Title: mavs (Mitochondrial antiviral-signaling protein), Danio rerio

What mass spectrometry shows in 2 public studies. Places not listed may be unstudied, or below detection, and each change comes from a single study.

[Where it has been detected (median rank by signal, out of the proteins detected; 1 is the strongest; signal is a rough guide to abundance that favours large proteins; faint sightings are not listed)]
ventricle | #1700 of 5000 (1 study)
atrium | #2000 of 5300 (1 study)
PAC2 cells | #3200 of 6400 (1 study)